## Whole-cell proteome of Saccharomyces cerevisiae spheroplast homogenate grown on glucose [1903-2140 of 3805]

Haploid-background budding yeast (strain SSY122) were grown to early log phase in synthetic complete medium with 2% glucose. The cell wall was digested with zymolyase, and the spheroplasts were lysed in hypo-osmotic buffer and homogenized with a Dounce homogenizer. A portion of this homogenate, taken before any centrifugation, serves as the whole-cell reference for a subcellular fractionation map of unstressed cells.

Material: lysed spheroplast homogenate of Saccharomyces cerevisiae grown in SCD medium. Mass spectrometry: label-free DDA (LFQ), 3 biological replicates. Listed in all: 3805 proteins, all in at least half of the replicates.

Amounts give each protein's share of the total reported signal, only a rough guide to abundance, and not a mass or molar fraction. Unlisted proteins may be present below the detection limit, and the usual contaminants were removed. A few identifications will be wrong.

| gene | description | amount (ppm) |
| --- | --- | --- |
| RDS2 | Regulator of drug sensitivity 2 | 36 |
| YML079W | Uncharacterized protein YML079W | 36 |
| CDC1 | Cell division control protein 1 | 36 |
| EPT1 | Choline/ethanolaminephosphotransferase 1 | 36 |
| RSC6 | Chromatin structure-remodeling complex protein RSC6 | 36 |
| TRM11 | tRNA (guanine(10)-N(2))-methyltransferase | 36 |
| RTF1 | RNA polymerase-associated protein RTF1 | 36 |
| HSP12 | 12 kDa heat shock protein | 36 |
| RRG9 | Required for respiratory growth protein 9, mitochondrial | 36 |
| OSH6 | Oxysterol-binding protein homolog 6 | 36 |
| SED4 | Putative guanine nucleotide-exchange factor SED4 | 36 |
| YIM1 | Protein YIM1 | 36 |
| OCA1 | Putative tyrosine-protein phosphatase OCA1 | 36 |
| LCB3 | Dihydrosphingosine 1-phosphate phosphatase LCB3 | 36 |
| NUP170 | Nucleoporin NUP170 | 36 |
| ECO1 | N-acetyltransferase ECO1 | 36 |
| CDC34 | Ubiquitin-conjugating enzyme E2-34 kDa | 36 |
| STE4 | Guanine nucleotide-binding protein subunit beta | 36 |
| WHI2 | Growth regulation protein | 36 |
| MRPS18 | Small ribosomal subunit protein uS11m | 36 |
| YBL028C | UPF0642 protein YBL028C | 36 |
| MCD4 | GPI ethanolamine phosphate transferase 1 | 36 |
| DCP1 | mRNA-decapping enzyme subunit 1 | 36 |
| TAE1 | Alpha N-terminal protein methyltransferase 1 | 36 |
| SLI1 | N-acetyltransferase SLI1 | 36 |
| YKL069W | Free methionine-R-sulfoxide reductase | 36 |
| RCK2 | Serine/threonine-protein kinase RCK2 | 36 |
| ELP4 | Elongator complex protein 4 | 36 |
| FCF1 | rRNA-processing protein FCF1 | 36 |
| BZZ1 | Protein BZZ1 | 36 |
| GOS1 | Golgi SNAP receptor complex member 1 | 36 |
| CSG2 | Mannosyl phosphorylinositol ceramide synthase regulatory protein CSG2 | 36 |
| YNL035C | Uncharacterized WD repeat-containing protein YNL035C | 36 |
| MRPL23 | Large ribosomal subunit protein uL13m | 36 |
| RIM2 | Mitochondrial pyrimidine nucleotide transporter RIM2 | 36 |
| ARP4 | Actin-related protein 4 | 36 |
| MRPL19 | Large ribosomal subunit protein uL11m | 36 |
| CGI121 | EKC/KEOPS complex subunit CGI121 | 36 |
| FHL1 | Pre-rRNA-processing protein FHL1 | 35 |
| POP2 | Poly(A) ribonuclease POP2 | 35 |
| AIM24 | Altered inheritance of mitochondria protein 24, mitochondrial | 35 |
| YCR090C | UPF0587 protein YCR090C | 35 |
| GEP7 | Genetic interactor of prohibitin 7, mitochondrial | 35 |
| VPS13 | Intermembrane lipid transfer protein VPS13 | 35 |
| BNA7 | Kynurenine formamidase | 35 |
| ADI1 | Acireductone dioxygenase | 35 |
| APN1 | Apurinic-apyrimidinic endonuclease 1 | 35 |
| EUC1 | Transcription factor-like protein EUC1 | 35 |
| VRP1 | Verprolin | 35 |
| YCL012C | UPF0357 protein YCL012C | 35 |
| CKA1 | Casein kinase II subunit alpha | 35 |
| EFM4 | Protein-lysine N-methyltransferase EFM4 | 35 |
| EXG1 | Glucan 1,3-beta-glucosidase I/II | 35 |
| MRPS17 | Small ribosomal subunit protein uS17m | 35 |
| TAF2 | Transcription initiation factor TFIID subunit 2 | 35 |
| ACH1 | Acetyl-CoA hydrolase | 35 |
| SAP190 | SIT4-associating protein SAP190 | 35 |
| MRPL28 | Large ribosomal subunit protein mL40 | 35 |
| ERG7 | Lanosterol synthase ERG7 | 35 |
| STE18 | Guanine nucleotide-binding protein subunit gamma | 35 |
| BRO1 | Vacuolar-sorting protein BRO1 | 35 |
| IAH1 | Isoamyl acetate-hydrolyzing esterase | 35 |
| MET12 | Methylenetetrahydrofolate reductase 1 | 35 |
| PTC5 | [Pyruvate dehydrogenase [acetyl-transferring]]-phosphatase 1, mitochondrial | 35 |
| MDG1 | Signal transduction protein MDG1 | 35 |
| BAP3 | Valine amino-acid permease | 34 |
| APS1 | AP-1 complex subunit sigma-1 | 34 |
| NYV1 | Vacuolar v-SNARE NYV1 | 34 |
| FDC1 | Ferulic acid decarboxylase 1 | 34 |
| ALG8 | Dolichyl pyrophosphate Glc1Man9GlcNAc2 alpha-1,3-glucosyltransferase | 34 |
| MSC6 | Meiotic sister-chromatid recombination protein 6, mitochondrial | 34 |
| NUP53 | Nucleoporin NUP53 | 34 |
| MRPL1 | Large ribosomal subunit protein uL1m | 34 |
| RKR1 | E3 ubiquitin-protein ligase listerin | 34 |
| SPA2 | Protein SPA2 | 34 |
| MRPS28 | Small ribosomal subunit protein uS15m | 34 |
| HFD1 | Fatty aldehyde dehydrogenase HFD1 | 34 |
| ARP5 | Actin-related protein 5 | 34 |
| MRPS35 | Small ribosomal subunit protein mS45 | 34 |
| RCN2 | Regulator of calcineurin 2 | 34 |
| COQ5 | 2-methoxy-6-polyprenyl-1,4-benzoquinol methylase, mitochondrial | 34 |
| TAF6 | SAGA complex/transcription factor TFIID complex subunit TAF6 | 34 |
| ORM2 | Protein ORM2 | 34 |
| YPQ1 | Vacuolar lysine transporter YPQ1 | 34 |
| RHO2 | GTP-binding protein RHO2 | 34 |
| ESF2 | Pre-rRNA-processing protein ESF2 | 34 |
| BIM1 | Protein BIM1 | 34 |
| MTR3 | Exosome complex component MTR3 | 34 |
| CFT1 | Protein CFT1 | 34 |
| GEP4 | Phosphatidylglycerophosphatase GEP4, mitochondrial | 34 |
| PMU1 | Probable phosphoglycerate mutase PMU1 | 34 |
| TOP2 | DNA topoisomerase 2 | 34 |
| HPA3 | D-amino-acid N-acetyltransferase HPA3 | 34 |
| VPS4 | Vacuolar protein sorting-associated protein 4 | 34 |
| FAA3 | Long-chain-fatty-acid--CoA ligase 3 | 34 |
| RPA14 | DNA-directed RNA polymerase I subunit RPA14 | 34 |
| SUA7 | Transcription initiation factor IIB | 34 |
| IKI1 | Elongator complex protein 5 | 34 |
| SCH9 | Serine/threonine-protein kinase SCH9 | 34 |
| YBR242W | 5'-deoxynucleotidase YBR242W | 34 |
| ENT2 | Epsin-2 | 34 |
| REH1 | Cytoplasmic 60S subunit biogenesis factor REH1 | 34 |
| CUE4 | CUE domain-containing protein CUE4 | 34 |
| NUS1 | Dehydrodolichyl diphosphate synthase complex subunit NUS1 | 34 |
| ITC1 | Imitation switch two complex protein 1 | 34 |
| DDP1 | Diphosphoinositol polyphosphate phosphohydrolase DDP1 | 33 |
| CAB4 | Phosphopantetheine adenylyltransferase | 33 |
| DCP2 | m7GpppN-mRNA hydrolase | 33 |
| ILM1 | Protein ILM1 | 33 |
| RTT102 | Regulator of Ty1 transposition protein 102 | 33 |
| ECM29 | Proteasome component ECM29 | 33 |
| TOS7 | Uncharacterized membrane protein TOS7 | 33 |
| EPS1 | ER-retained PMA1-suppressing protein 1 | 33 |
| IST1 | Vacuolar protein sorting-associated protein IST1 | 33 |
| RSM27 | Small ribosomal subunit protein mS33 | 33 |
| EFR3 | Protein EFR3 | 33 |
| FLC2 | Flavin carrier protein 2 | 33 |
| TAP42 | Type 2A phosphatase-associated protein 42 | 33 |
| UBX7 | UBX domain-containing protein 7 | 33 |
| APL4 | AP-1 complex subunit gamma-1 | 33 |
| PFF1 | Vacuolar membrane protease | 33 |
| PTA1 | Pre-tRNA-processing protein PTA1 | 33 |
| SAM50 | Sorting assembly machinery 50 kDa subunit | 33 |
| PBY1 | Probable tubulin--tyrosine ligase PBY1 | 32 |
| TRS120 | Trafficking protein particle complex II-specific subunit 120 | 32 |
| PEP1 | Vacuolar protein sorting/targeting protein VPS10 | 32 |
| CDC36 | General negative regulator of transcription subunit 2 | 32 |
| TAF12 | SAGA complex/transcription factor TFIID complex subunit TAF12 | 32 |
| RQC1 | Ribosome quality control complex subunit 1 | 32 |
| DOA1 | Protein DOA1 | 32 |
| MRPL38 | Large ribosomal subunit protein uL14m | 32 |
| OSH3 | Oxysterol-binding protein homolog 3 | 32 |
| ORT1 | Mitochondrial ornithine transporter 1 | 32 |
| VPS60 | Vacuolar protein-sorting-associated protein 60 | 32 |
| SIL1 | Nucleotide exchange factor SIL1 | 32 |
| APD1 | Actin patches distal protein 1 | 32 |
| MRPL11 | Large ribosomal subunit protein uL10m | 32 |
| EGH1 | Ergosteryl-beta-glucosidase | 32 |
| CHD1 | Chromo domain-containing protein 1 | 32 |
| LEM3 | Phospholipid-transporting ATPase accessory subunit LEM3 | 32 |
| USO1 | Intracellular protein transport protein USO1 | 32 |
| RSC58 | Chromatin structure-remodeling complex protein RSC58 | 32 |
| SEC12 | Guanine nucleotide-exchange factor SEC12 | 32 |
| SYH1 | SMY2 homolog 2 | 32 |
| CLA4 | Serine/threonine-protein kinase CLA4 | 32 |
| MYO1 | Myosin-1 | 32 |
| OST6 | Dolichyl-diphosphooligosaccharide--protein glycosyltransferase subunit OST6 | 32 |
| BET1 | Protein transport protein BET1 | 32 |
| SPE1 | Ornithine decarboxylase | 32 |
| LST8 | Target of rapamycin complex subunit LST8 | 32 |
| MCM3 | DNA replication licensing factor MCM3 | 32 |
| YPR147C | Lipid droplet-associated triacylglycerol lipase | 32 |
| PAM1 | Protein PAM1 | 32 |
| ZRT3 | Zinc-regulated transporter 3 | 31 |
| NUP192 | Nucleoporin NUP192 | 31 |
| YLR361C-A | Uncharacterized protein YLR361C-A | 31 |
| ASK1 | DASH complex subunit ASK1 | 31 |
| HXT4 | Low-affinity glucose transporter HXT4 | 31 |
| DIC1 | Mitochondrial dicarboxylate transporter | 31 |
| UBC7 | Ubiquitin-conjugating enzyme E2 7 | 31 |
| GAA1 | GPI transamidase component GAA1 | 31 |
| FCY2 | Purine-cytosine permease FCY2 | 31 |
| YCS4 | Condensin complex subunit 1 | 31 |
| REP2 | Partitioning protein REP2 | 31 |
| SHO1 | High osmolarity signaling protein SHO1 | 31 |
| PUN1 | Protein PUN1 | 31 |
| DGR2 | 2-deoxy-glucose resistant protein 2 | 31 |
| RNH70 | RNA exonuclease 1 | 31 |
| CUE1 | Coupling of ubiquitin conjugation to ER degradation protein 1 | 31 |
| LOS1 | Exportin-T | 31 |
| CTF4 | DNA polymerase alpha-binding protein | 31 |
| YBL055C | Deoxyribonuclease Tat-D | 31 |
| DOT5 | Peroxiredoxin DOT5 | 31 |
| TNA1 | High-affinity nicotinic acid transporter | 31 |
| DFR1 | Dihydrofolate reductase | 31 |
| RUD3 | GRIP domain-containing protein RUD3 | 31 |
| COQ1 | Hexaprenyl pyrophosphate synthase, mitochondrial | 31 |
| YPS1 | Aspartic proteinase 3 | 31 |
| POM34 | Nucleoporin POM34 | 31 |
| HSL7 | Protein arginine N-methyltransferase HSL7 | 31 |
| BUD27 | Bud site selection protein 27 | 31 |
| UBX4 | UBX domain-containing protein 4 | 31 |
| RSM24 | Small ribosomal subunit protein mS35 | 31 |
| YGR117C | Uncharacterized protein YGR117C | 31 |
| RNA14 | mRNA 3'-end-processing protein RNA14 | 31 |
| YPK2 | Serine/threonine-protein kinase YPK2/YKR2 | 31 |
| BST1 | GPI inositol-deacylase | 31 |
| TIM54 | Mitochondrial import inner membrane translocase subunit TIM54 | 31 |
| MIC27 | MICOS complex subunit MIC27 | 31 |
| PST1 | Cell wall mannoprotein PST1 | 31 |
| SHE3 | SWI5-dependent HO expression protein 3 | 30 |
| TRM44 | tRNA (uracil-O(2)-)-methyltransferase | 30 |
| MAM3 | Protein MAM3 | 30 |
| YHR127W | Uncharacterized protein YHR127W | 30 |
| DOP1 | Protein DOP1 | 30 |
| OXP1 | 5-oxoprolinase | 30 |
| SNQ2 | Protein SNQ2 | 30 |
| VAR1 | Small ribosomal subunit protein uS3m | 30 |
| RSM7 | Small ribosomal subunit protein uS7m | 30 |
| SAM35 | Sorting assembly machinery 35 kDa subunit | 30 |
| ALG1 | Chitobiosyldiphosphodolichol beta-mannosyltransferase | 30 |
| MOT1 | TATA-binding protein-associated factor MOT1 | 30 |
| YKL100C | Probable intramembrane protease YKL100C | 30 |
| NUP82 | Nucleoporin NUP82 | 30 |
| CNS1 | Hsp70/Hsp90 co-chaperone CNS1 | 30 |
| SMD1 | Small nuclear ribonucleoprotein Sm D1 | 30 |
| MOG1 | Nuclear import protein MOG1 | 30 |
| RRT14 | Regulator of rDNA transcription protein 14 | 30 |
| TLG1 | t-SNARE affecting a late Golgi compartment protein 1 | 30 |
| PUF3 | mRNA-binding protein PUF3 | 30 |
| CPR7 | Peptidyl-prolyl cis-trans isomerase CYP7 | 30 |
| CDC31 | Cell division control protein 31 | 30 |
| ANR2 | Uncharacterized protein ANR2 | 30 |
| SAC3 | Nuclear mRNA export protein SAC3 | 30 |
| SBE22 | Protein SBE22 | 30 |
| ISU1 | Iron sulfur cluster assembly protein 1, mitochondrial | 30 |
| CDC27 | Anaphase-promoting complex subunit CDC27 | 30 |
| IRE1 | Serine/threonine-protein kinase/endoribonuclease IRE1 | 30 |
| RAI1 | Decapping nuclease RAI1 | 30 |
| VMA22 | Vacuolar ATPase assembly protein VMA22 | 30 |
| MRP21 | Small ribosomal subunit protein bS21m | 30 |
| GTS1 | Protein GTS1 | 30 |
| TYW3 | tRNA wybutosine-synthesizing protein 3 | 30 |
| KAP114 | Importin subunit beta-5 | 30 |
| UBA2 | Ubiquitin-activating enzyme E1-like | 30 |
| POS5 | NADH kinase POS5, mitochondrial | 30 |
| AST1 | Protein AST1 | 30 |
| MHR1 | Large ribosomal subunit protein mL67 | 30 |
| TCD1 | tRNA threonylcarbamoyladenosine dehydratase 1 | 30 |
| SMY2 | Protein SMY2 | 30 |
| KEI1 | Inositol phosphorylceramide synthase regulatory subunit KEI1 | 29 |
| YDR239C | Uncharacterized protein YDR239C | 29 |
| CBP1 | Cytochrome B pre-mRNA-processing protein 1 | 29 |
| STV1 | V-type proton ATPase subunit a, Golgi isoform | 29 |
| NUP85 | Nucleoporin NUP85 | 29 |
| YGK1 | 5'-deoxynucleotidase YGK1 | 29 |
| SEC1 | Protein transport protein SEC1 | 29 |
| BLM10 | Proteasome activator BLM10 | 29 |